Title: Protein content of plantaris muscle from healthy sedentary rats (1 to 372 of 1118)

The plantaris is a fast-twitch hindlimb muscle in the rat. These samples come from healthy, sedentary adult rats that served as controls in a study of cancer cachexia, the wasting of muscle and body mass that accompanies some tumours.

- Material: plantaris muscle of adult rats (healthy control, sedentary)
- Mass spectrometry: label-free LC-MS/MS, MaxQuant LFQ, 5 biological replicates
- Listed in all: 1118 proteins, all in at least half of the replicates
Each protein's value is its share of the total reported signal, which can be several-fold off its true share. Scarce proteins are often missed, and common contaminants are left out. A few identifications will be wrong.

- Myh1; 23%
- Acta1; 6%
- Myh4; 5.8%
- Ckm; 5.2%
- Tpm1; 3.6%
- Pygm; 2.6%
- Gapdh; 2.4%
- Myh7; 2.4%
- Neb; 2.2%
- Myl1; 2.2%
- Myl11; 2.1%
- Aldoa; 2%
- Myh2; 2%
- Eno3; 2%
- Actn3; 2%
- Tpm2; 1.7%
- Pkm; 1.3%
- Ca3; 1.2%
- Ldha; 1.1%
- Tpi1; 1.1%
- Atp5f1b; 1%
- Tnnt3; 0.93%
- Mybpc1; 0.87%
- Pgk1; 0.87%
- Atp2a1; 0.86%
- Myom2; 0.79%
- Pgam2; 0.74%
- Mb; 0.71%
- F1MAA0; 0.68%
- Actn2; 0.64%
- Myl3; 0.6%
- Mybpc2; 0.59%
- Flnc; 0.55%
- Atp5f1a; 0.54%
- Alb; 0.53%
- Slc25a4; 0.52%
- Ak1; 0.49%
- Ckmt2; 0.47%
- Pgm1; 0.47%
- Myoz1; 0.41%
- Ldb3; 0.4%
- Aco2; 0.39%
- Ttn; 0.38%
- Des; 0.31%
- Mdh2; 0.3%
- Myom1; 0.29%
- Hbb; 0.29%
- Tnni2; 0.28%
- Plec; 0.24%
- Fhl1; 0.23%
- Hspb6; 0.23%
- Gpi; 0.22%
- Casq1; 0.21%
- Pfkm; 0.21%
- Agl; 0.21%
- Hspa8; 0.18%
- Got1; 0.18%
- Hba1; 0.17%
- Col6a3; 0.16%
- Mdh1; 0.15%
- Cycs; 0.14%
- Hadha; 0.14%
- Srl; 0.14%
- Eno1; 0.14%
- Myh3; 0.13%
- Vdac1; 0.12%
- Pvalb; 0.12%
- Pdlim7; 0.12%
- Gpd1; 0.11%
- Tubb4b; 0.1%
- Pdlim5; 0.1%
- Idh2; 0.1%
- Ryr1; 0.098%
- Tpm3; 0.097%
- Eef1a2; 0.097%
- Myl2; 0.096%
- Tf; 0.089%
- Pdlim3; 0.088%
- Adssl1; 0.087%
- Uqcrc1; 0.083%
- Pdhb; 0.082%
- Epg5; 0.081%
- Atp2a3; 0.08%
- Got2; 0.08%
- Park7; 0.078%
- Etfa; 0.078%
- Eef2; 0.076%
- Hspb1; 0.075%
- Cryab; 0.075%
- Atp5pb; 0.074%
- Tuba4a; 0.073%
- Ampd1; 0.072%
- Hspd1; 0.072%
- Uqcrc2; 0.071%
- LOC100909761; 0.071%
- Ckmt2; 0.071%
- Cs; 0.071%
- Slc25a12; 0.07%
- Ndufs1; 0.068%
- Cox6b1; 0.067%
- Ogdh; 0.067%
- Atp5pd; 0.066%
- Fabp3; 0.065%
- Ldhb; 0.06%
- Lgals1; 0.059%
- Pebp1; 0.058%
- Trim72; 0.056%
- Anxa6; 0.052%
- Acat1; 0.052%
- Dld; 0.05%
- Sdha; 0.048%
- Col1a1; 0.048%
- F1LM20; 0.048%
- Nme2; 0.048%
- Prdx5; 0.048%
- Capza2; 0.047%
- Klhl41; 0.046%
- Hist1h2bl; 0.046%
- Ahnak; 0.045%
- Cox4i1; 0.045%
- Acaa2; 0.044%
- Dlst; 0.044%
- Cfl2; 0.044%
- Ndufv1; 0.043%
- Atp5po; 0.043%
- Tmod4; 0.043%
- Mt-co2; 0.043%
- Rps27a/Uba52/Ubb/…; 0.041%
- H2aj/H2ac25; 0.041%
- H3-3b; 0.041%
- Hist2h3c2; 0.04%
- Ccdc30; 0.04%
- Ppia; 0.04%
- Synpo; 0.039%
- Myl6b; 0.039%
- A0A096MJ77; 0.039%
- Acsl1; 0.038%
- Ywhag; 0.038%
- Akr1b1; 0.037%
- Fh; 0.035%
- Igg-2a; 0.035%
- Cox5a; 0.035%
- Fbn1; 0.034%
- Idh3a; 0.034%
- Bin1; 0.033%
- Capzb; 0.031%
- Vcp; 0.031%
- Hsp90ab1; 0.031%
- Synm; 0.029%
- Ndrg2; 0.029%
- Ndufa10; 0.028%
- D3Z874; 0.028%
- Acadl; 0.027%
- Uqcrb; 0.027%
- Ndufs3; 0.027%
- Slc25a3; 0.027%
- Atp5me; 0.027%
- Acadvl; 0.027%
- Atp5f1c; 0.026%
- Synpo2; 0.026%
- Gys1; 0.026%
- Macrod1; 0.026%
- Nnt; 0.026%
- Tnnc2; 0.025%
- Acadm; 0.025%
- Myh13; 0.025%
- Cox6c2; 0.024%
- Actb; 0.024%
- Vim; 0.024%
- Nmd3; 0.024%
- Col6a1; 0.024%
- Fis1; 0.023%
- Cacna2d1; 0.023%
- Pdha1; 0.023%
- Ogn; 0.022%
- Ndufa4; 0.022%
- Hint1; 0.022%
- Ndufa13; 0.022%
- Phpt1; 0.022%
- Sdhb; 0.022%
- H4c2; 0.022%
- Eif4a2; 0.022%
- Hspg2; 0.021%
- Vdac2; 0.021%
- Etfb; 0.021%
- Eif3a; 0.021%
- Atp1a2; 0.021%
- Gstp1; 0.021%
- Tnni1; 0.021%
- Apobec2; 0.021%
- Speg; 0.02%
- Ugp2; 0.02%
- Hadhb; 0.02%
- Uba1; 0.02%
- Phb1; 0.02%
- Dbi; 0.019%
- Hsd17b10; 0.019%
- P11517, Hemoglobin subunit beta-2; 0.019%
- Ndufa5; 0.018%
- Ndufb10; 0.018%
- Ndufv2; 0.018%
- Sucla2; 0.018%
- Ndufb8; 0.018%
- Lama2; 0.018%
- Rab10; 0.018%
- Prdx6; 0.018%
- Mpst; 0.017%
- Ywhae; 0.017%
- Ttn; 0.017%
- Tnnt1; 0.017%
- Adsl; 0.017%
- Echs1; 0.017%
- Phkb; 0.017%
- Phkg1; 0.017%
- Ndufs2; 0.016%
- Ndufa9; 0.016%
- Coq8a; 0.016%
- Mpz; 0.016%
- Cpt1b; 0.016%
- Myh6; 0.016%
- Aldh1l1; 0.016%
- Cand2; 0.016%
- Arl6ip5; 0.015%
- Gstm7; 0.015%
- Uqcrh; 0.015%
- Gdi2; 0.015%
- Prkar2a; 0.015%
- Fkbp1a; 0.015%
- Uqcrfs1; 0.015%
- Dlat; 0.015%
- Ndufc2; 0.015%
- Hspe1; 0.015%
- Immt; 0.015%
- Atp5mf; 0.014%
- Jph2; 0.014%
- Hspb2; 0.014%
- Gmpr; 0.014%
- Prdx1; 0.014%
- Glo1; 0.014%
- Hadh; 0.014%
- Aldh2; 0.014%
- Naca; 0.014%
- Nipsnap2; 0.013%
- Lmna; 0.013%
- Oxct1; 0.013%
- Pcmt1; 0.013%
- Lamc1; 0.013%
- Klhl31; 0.012%
- Rtn2; 0.012%
- Hspa1a; 0.012%
- Ehd2; 0.012%
- Col1a2; 0.012%
- Prelp; 0.012%
- Cavin1; 0.012%
- Ndufa8; 0.012%
- Rplp1; 0.012%
- Myoz2; 0.012%
- Pgp; 0.012%
- Aprt; 0.012%
- Phka1; 0.012%
- Hhatl; 0.011%
- Col12a1; 0.011%
- Ppp2r1a; 0.011%
- Serpina3k; 0.011%
- Ola1; 0.011%
- Txn; 0.011%
- Npepps; 0.011%
- Pacsin3; 0.011%
- Slc25a11; 0.011%
- Acyp2; 0.011%
- Col6a2; 0.011%
- Hspa5; 0.011%
- Hpx; 0.011%
- Fundc2; 0.01%
- Glud1; 0.01%
- Eif5a; 0.01%
- Aldh9a1; 0.01%
- P01835, Ig kappa chain C region, B allele; 0.01%
- Ndufs4; 0.01%
- Ndufs8; 0.01%
- Mybph; 0.01%
- Myh9; 0.01%
- Ndufs7; 0.01%
- Hspa9; 0.01%
- Stac3; 0.01%
- Mylk2; 0.0099%
- Gc; 0.0099%
- Synpo2l; 0.0097%
- Hspa4; 0.0097%
- Fkbp3; 0.0096%
- Eci1; 0.0096%
- Acot2; 0.0095%
- Aldh6a1; 0.0093%
- Plin4; 0.0092%
- Fmod; 0.0089%
- Vdac3; 0.0089%
- Csrp3; 0.0089%
- Sod1; 0.0089%
- Dcn; 0.0088%
- Anxa5; 0.0087%
- H1-4; 0.0087%
- Pfn1; 0.0087%
- Vcl; 0.0086%
- Gstm2; 0.0086%
- Tufm; 0.0086%
- Lmcd1; 0.0086%
- Atp2a2; 0.0085%
- Hspb8; 0.0085%
- Fabp4; 0.0084%
- Etfdh; 0.0084%
- Gpt; 0.0083%
- Tnnc1; 0.0083%
- A1i3; 0.0082%
- Hspg2; 0.0082%
- Prdx2; 0.008%
- Snta1; 0.0079%
- Gss; 0.0079%
- Ndufb9; 0.0079%
- Ankrd2; 0.0078%
- Camk2g; 0.0078%
- Ivd; 0.0078%
- Gpx1; 0.0077%
- Idh3g; 0.0077%
- Ndufs6; 0.0076%
- Padi2; 0.0075%
- Cacnb1; 0.0075%
- Hibadh; 0.0074%
- Hspb7; 0.0074%
- Mif; 0.0073%
- P4hb; 0.0073%
- Cisd1; 0.0072%
- Suclg1; 0.0072%
- Dst; 0.0071%
- Ddt; 0.007%
- Anxa11; 0.007%
- Lrsam1; 0.0069%
- Dysf; 0.0068%
- P56571, ES1 protein homolog, mitochondrial; 0.0068%
- Sod2; 0.0068%
- Esd; 0.0068%
- Eef1d; 0.0067%
- Atp5mg; 0.0067%
- Cpt2; 0.0066%
- Atp5f1d; 0.0065%
- Acads; 0.0065%
- Coq9; 0.0065%
- Cct6a; 0.0064%
- Serpina1; 0.0064%
- Eef1g; 0.0064%
- Gyg1; 0.0064%
- Lamb2; 0.0064%
- Smtnl2; 0.0063%
- Idh3B; 0.0062%
- Rpl7; 0.0061%
- Camk2a; 0.0061%
- Klhl40; 0.0061%
- Ezr; 0.0059%
- Ahsg; 0.0058%
- Chchd3; 0.0058%
- Crat; 0.0058%
- Pdia3; 0.0058%
- Fbp2; 0.0057%
- Cap2; 0.0057%
- Ndufa7; 0.0057%
- Serbp1; 0.0057%
- Dmd; 0.0057%
- Ubxn1; 0.0057%
- Myom3; 0.0056%
- LOC100911959; 0.0056%
- Acsl6; 0.0056%
- Atic; 0.0056%
- Smyd1; 0.0056%

Sarcomeric proteins dominate the list: fast myosin heavy chains, skeletal actin, tropomyosins, nebulin and the myosin light chains, together with creatine kinase and glycolytic enzymes such as glycogen phosphorylase, GAPDH, aldolase and beta-enolase, as expected for a glycolytic fast muscle. Albumin and haemoglobin come from blood and interstitial fluid held in the tissue.